**DNAJC17 – DnaJ homolog subfamily C member 17 in Homo sapiens (entries 1 to 200 of 400)**

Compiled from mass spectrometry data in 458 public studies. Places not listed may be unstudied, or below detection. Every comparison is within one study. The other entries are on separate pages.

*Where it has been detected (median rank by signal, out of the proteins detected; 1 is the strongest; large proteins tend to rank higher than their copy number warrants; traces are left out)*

- mammary xenograft tumor (Homo sapiens with Mus musculus) — #1200 of 8100 (1 study)
- Ishikawa cells — #1200 of 6800 (1 study)
- NCI-H2030 cells — #1600 of 5600 (2 studies)
- GSC456 glioblastoma stem cells — #1800 of 7000 (1 study)
- ABC-1 cells — #1300 of 3300 (1 study)
- head and neck squamous cell carcinoma tumor — #2300 of 9200 (1 study)
- H1299 cells — #2100 of 7500 (2 studies, 2000 to 2300)
- prostate tumor orthograft (Homo sapiens with Mus musculus) — #1400 of 3000 (1 study)
- HLE-B3 cells — #1800 of 4600 (1 study)
- HL-60 cells — #2000 of 5400 (3 studies, 1500 to 3400)
- MAST109 cells — #2500 of 8700 (1 study)
- telencephalic organoids — #2100 of 5900 (1 study)
- MD55A3 cells — #2400 of 7700 (1 study)
- double-positive cells — #2100 of 5800 (1 study)
- KM12C cells — #2300 of 6800 (1 study)
- neurons — #2100 of 5800 (1 study)
- U937 cells — #2200 of 5400 (6 studies, 1200 to 3100)
- Mast97 cells — #2800 of 8700 (1 study)
- VL-17A cells — #2300 of 6100 (1 study)
- SQ20B cells — #1700 of 3200 (1 study)
- OV81.2 cells — #2500 of 7200 (1 study)
- hESC-derived organoids — #2500 of 7200 (1 study)
- U2OS cells — #2600 of 7600 (7 studies, 2200 to 3900)
- KCNR cells — #2800 of 8700 (1 study)
- NT2-D1 cells — #2100 of 4800 (1 study)
- PSN1 cells — #2900 of 8900 (1 study)
- mammary epithelial and breast cancer cell lines — #2000 of 4300 (1 study)
- soleus muscle — #2300 of 5800 (1 study)
- HEK293T cells (Homo sapiens with Severe acute respiratory syndrome coronavirus 2) — #2200 of 5200 (1 study)
- KM12L4a cells — #2300 of 5600 (1 study)
- Flp-In T-REx 293 cells — #2800 of 8300 (1 study)
- mobilized peripheral blood CD34+ cells — #2800 of 8300 (1 study)
- cancer cell lines — #2700 of 7300 (1 study)
- DLD-1 cells — #2600 of 6600 (5 studies, 2400 to 3800)
- cultured breast cell line — #2700 of 6900 (1 study)
- colon organoids — #2900 of 7500 (1 study)
- HMy2.C1R cells — #2900 of 7700 (1 study)
- AML blasts — #2600 of 5800 (2 studies, 2400 to 2800)
- T cells — #2500 of 5300 (2 studies, 2200 to 2700)
- ChiPS4 cells — #2100 of 3900 (1 study)
- trophectoderm-like cells — #3200 of 8600 (1 study)
- THP-1 cells — #2700 of 6100 (9 studies, middle half 2300 to 3600)
- leukemic stem/progenitor cells — #3100 of 7800 (1 study)
- LS180 cells — #3600 of 11000 (1 study)
- U1 cells (Homo sapiens with Human immunodeficiency virus 1) — #2800 of 6400 (1 study)
- MFM223 and MDA-MB-231 cells — #2900 of 6900 (1 study)
- TIG-3 cells — #2900 of 6700 (1 study)
- embryoid bodies — #3000 of 7200 (1 study)
- pancreatic cancer cells — #2700 of 5900 (2 studies)
- KM12 cells — #2600 of 5500 (2 studies, 2200 to 3000)
- SW620 cells — #2900 of 6800 (3 studies, 2600 to 3800)
- KM12SM cells — #2900 of 6700 (1 study)
- memory T cells — #2700 of 5500 (1 study)
- pancreatic neuroendocrine neoplasm — #3000 of 7000 (1 study)
- neural progenitor cells — #3100 of 7300 (3 studies, 2100 to 3400)
- ovarian clear cell carcinoma cells — #2800 of 6100 (1 study)
- naive T cells — #2600 of 5400 (1 study)
- K029A cells — #2900 of 6600 (1 study)
- HMEC-1 cells — #2100 of 3300 (1 study)
- LPS141 cells — #2900 of 6600 (1 study)
- KBM-7 cells — #3100 of 7500 (1 study)
- RKO cells — #2900 of 6500 (6 studies, 2100 to 4100)
- choroid plexus organoids — #2900 of 6300 (1 study)
- JJN-3 cells — #3400 of 8400 (1 study)
- T-ALL cells — #2500 of 4800 (2 studies, 1500 to 3600)
- PeTa cells — #2200 of 3700 (1 study)
- HT-29 cells — #3400 of 8300 (4 studies, 2300 to 4400)
- 1BR3-hTERT cells — #3200 of 7400 (1 study)
- stem cell-derived islets — #2500 of 4700 (1 study)
- IGROV1 cells — #2700 of 5200 (1 study)
- imBMEP-A cells — #2200 of 3500 (1 study)
- HaCaT cells — #3400 of 8400 (3 studies, 3300 to 3500)
- iPSC-derived neurons — #3300 of 7500 (4 studies, 2500 to 4900)
- Huh7 xenograft tumor (Homo sapiens with Mus musculus) — #2500 of 4400 (1 study)
- Hep3B2.1-7 cells — #3100 of 6600 (1 study)
- NB1 cells — #3500 of 8300 (2 studies, 3300 to 3600)
- dermal microvascular endothelial cells — #3100 of 6700 (2 studies, 3000 to 3300)
- induced pluripotent stem cells — #3400 of 7800 (13 studies, middle half 2700 to 3900)
- prostate cancer cells — #3500 of 8400 (2 studies, 3200 to 3900)
- HAP1 cells — #3300 of 7100 (9 studies, middle half 3100 to 4500)
- AC16 cells (Homo sapiens with Severe acute respiratory syndrome coronavirus 2) — #2600 of 4400 (1 study)
- midbrain organoids — #3100 of 6300 (1 study)
- pancreatic cancer cell lines — #2300 of 3500 (1 study)
- SEM cells — #3500 of 8100 (1 study)
- LS174T cells — #3000 of 6000 (1 study)
- CD4+ T cells — #3400 of 7700 (2 studies, 3100 to 3800)
- OV231 cells — #3300 of 7200 (1 study)
- K562 cells — #3200 of 6900 (15 studies, middle half 2600 to 3600)
- iPSC-derived astrocytes (Homo sapiens with JC polyomavirus) — #3400 of 7600 (1 study)
- iPSC-derived podocytes — #2300 of 3400 (1 study)
- HCC1937 cells — #2500 of 4100 (1 study)
- MDA-MB-415 cells — #2500 of 4000 (1 study)
- GP2d cells — #3100 of 6200 (1 study)
- cerebral organoids — #3300 of 7200 (4 studies, 2300 to 4600)
- MOLT-4 cells — #2900 of 5600 (2 studies, 2600 to 3300)
- PANC-1 cells — #3400 of 7200 (4 studies, 2500 to 3800)
- induced neurons — #3700 of 8700 (2 studies, 2800 to 4500)
- HMC3 cells — #3600 of 8100 (2 studies, 3500 to 3600)
- peripheral blood mononuclear cells — #3100 of 6100 (4 studies, 2800 to 3500)
- SNU-C5 cells — #3500 of 8000 (1 study)
- SNU-C5 cells (Homo sapiens with Escherichia coli) — #3800 of 9100 (1 study)
- iPSC-derived endothelial cells — #3300 of 6700 (1 study)
- MCF7 cells — #3300 of 6900 (10 studies, middle half 2800 to 3600)
- urothelial cells — #3500 of 7500 (1 study)
- dermal lymphatic endothelial cells — #2700 of 4600 (1 study)
- Jurkat cells — #3300 of 6700 (12 studies, middle half 2600 to 3800)
- JeKo-1 cells — #3000 of 5500 (1 study)
- A2780 cells — #2800 of 4900 (3 studies, 1200 to 3300)
- 293T cells — #3500 of 7600 (1 study)
- T2 cells — #2800 of 4700 (1 study)
- 293T cells (Homo sapiens with Severe acute respiratory syndrome coronavirus 2) — #3500 of 7600 (1 study)
- iPS cells — #3400 of 7100 (2 studies, 2700 to 4100)
- skin fibroblasts — #3500 of 7300 (2 studies, 3200 to 3700)
- T47D cells — #2800 of 4800 (2 studies, 1900 to 3700)
- KG-1a cells — #3100 of 6000 (1 study)
- PNT1A cells — #3000 of 5300 (1 study)
- peripheral blood leukemia cells — #3100 of 5600 (3 studies, 3000 to 3300)
- lentoid bodies — #3800 of 8700 (1 study)
- AMO-1 cells — #3000 of 5300 (1 study)
- PL-21 cells — #3100 of 5700 (1 study)
- Caco-2 cells — #3500 of 7400 (1 study)
- OCI-AML2 cells — #3000 of 5200 (2 studies, 2300 to 3600)
- WaGa cells (Homo sapiens with Merkel cell polyomavirus) — #2600 of 4000 (1 study)
- A375 cells — #3300 of 6500 (8 studies, middle half 2600 to 3700)
- pericytes (Homo sapiens with Severe acute respiratory syndrome coronavirus 2) — #3300 of 6500 (1 study)
- breast — #3600 of 7300 (1 study)
- Caco-2 cells (Homo sapiens with Severe acute respiratory syndrome coronavirus 2) — #3300 of 6100 (2 studies, 2900 to 3600)
- embryonic stem cells — #3700 of 8100 (4 studies, 1900 to 5300)
- urothelial cells (Homo sapiens with BK polyomavirus) — #3600 of 7500 (1 study)
- MKL-1 cells (Homo sapiens with Merkel cell polyomavirus) — #2600 of 3900 (1 study)
- SH-SY5Y cells — #3700 of 8000 (10 studies, middle half 3300 to 4400)
- QBI-293 cells — #3500 of 7000 (1 study)
- U-87 MG cells — #3700 of 7900 (2 studies, 3400 to 4100)
- iPSC-derived neural cells — #3800 of 8300 (1 study)
- H460 cells — #3400 of 6500 (1 study)
- CD8+ CAR-T cells — #3300 of 6400 (1 study)
- transplanted colon organoids — #3400 of 6700 (1 study)
- cholangiocytes — #3600 of 7500 (1 study)
- iPSC-derived microglia — #3400 of 6500 (1 study)
- HCT116 cells — #3500 of 6700 (14 studies, middle half 2900 to 4400)
- proximal tubular epithelial cells — #3400 of 6400 (1 study)
- OVCAR-8 cells — #3400 of 6300 (2 studies, 2700 to 4100)
- Flp-In 293 cells — #3700 of 7700 (1 study)
- lymphoma cell lines — #4100 of 9100 (1 study)
- BT-474 cells — #3600 of 7300 (2 studies, 3300 to 4000)
- DU145 cells — #3300 of 6000 (1 study)
- skin — #2900 of 4800 (1 study)
- OCI-AML3 cells — #3100 of 5200 (2 studies, 2500 to 3700)
- HFFF-TERT fibroblasts (Homo sapiens with human cytomegalovirus) — #3300 of 5800 (1 study)
- SaOS-2 cells — #3600 of 7000 (1 study)
- BeWo b30 cells — #2700 of 4000 (1 study)
- 22Rv1 cells — #3200 of 5600 (6 studies, 3000 to 3400)
- tumor — #3400 of 6200 (1 study)
- UT-7 cells — #3300 of 5900 (1 study)
- BE(2)-C cells — #3700 of 7400 (1 study)
- renal proximal tubular epithelial cells — #3800 of 7500 (1 study)
- HEK293T cells — #3500 of 6700 (18 studies, middle half 2800 to 4100)
- HEL92.1.7 cells — #3300 of 5800 (1 study)
- HEK293 cells — #3700 of 7100 (24 studies, middle half 3200 to 4000)
- neural stem cells — #4000 of 8400 (2 studies, 3400 to 4500)
- MelJuSo cells — #3600 of 6700 (1 study)
- MM6 cells — #3400 of 5900 (1 study)
- SCaBER cells — #3200 of 5400 (1 study)
- A-498 cells — #3800 of 7400 (1 study)
- NALM-6 cells — #4000 of 8100 (1 study)
- renal proximal tubular epithelial cells (Homo sapiens with BK polyomavirus) — #3800 of 7500 (1 study)
- MCF10A cells — #3800 of 7400 (3 studies, 3500 to 4300)
- LS1034 cells — #3900 of 7900 (1 study)
- pericytes (Homo sapiens with Human immunodeficiency virus 1 with Severe acute respiratory syndrome coronavirus 2) — #3500 of 6500 (1 study)
- Huh7 cells — #3800 of 7600 (7 studies, 2900 to 6500)
- medulloblastoma — #3900 of 7700 (2 studies, 2800 to 4900)
- A549-ACE2 cells (Homo sapiens with Severe acute respiratory syndrome coronavirus 2) — #3200 of 5200 (1 study)
- glioma stem cells — #4100 of 8500 (2 studies, 3500 to 4700)
- breast tumor — #3600 of 6700 (1 study)
- kidney tubules — #3100 of 5000 (1 study)
- KG-1 cells — #3500 of 6000 (1 study)
- HFFF-TERT fibroblasts (Homo sapiens with Human betaherpesvirus 5) — #3900 of 7800 (1 study)
- SK-MEL-147 cells — #4000 of 8000 (1 study)
- ES-2 cells — #3100 of 4800 (1 study)
- H441 cells — #4000 of 7700 (2 studies, 3800 to 4100)
- EA.hy926 cells — #4000 of 7900 (2 studies, 3300 to 4700)
- pancreas — #3500 of 6200 (1 study)
- HepG2 cells — #4000 of 7800 (8 studies, middle half 3800 to 4300)
- acute myeloid leukemia cells — #2900 of 4300 (1 study)
- THP-1 macrophages — #3400 of 5500 (2 studies, 3000 to 3700)
- LP-1 cells — #4100 of 8100 (1 study)
- peripheral blood AML blasts — #3400 of 5500 (1 study)
- foreskin fibroblasts — #3900 of 7200 (1 study)
- A549-ACE2 cells — #3300 of 5100 (1 study)
- HUVEC-CS cells — #3500 of 5900 (1 study)
- OCI-AML5 cells — #3500 of 5900 (1 study)
- iPSC-derived cardiomyocytes — #4300 of 8800 (2 studies, 3500 to 5000)
- differentiated neural progenitor cells — #3500 of 5900 (1 study)
- Huh7 cells (Homo sapiens with Severe acute respiratory syndrome coronavirus 2) — #4000 of 7600 (1 study)
- pleura — #3400 of 5500 (1 study)
- SK-N-BE(2) cells (Homo sapiens with Human alphaherpesvirus 3) — #3400 of 5600 (1 study)
- NCI-H929 cells — #4200 of 8500 (1 study)
- SK-N-BE(2) cells — #3400 of 5600 (1 study)
- Huh7 cells (Homo sapiens with SARS coronavirus) — #3700 of 6500 (1 study)
- A549 cells — #4000 of 7700 (10 studies, middle half 3700 to 4200)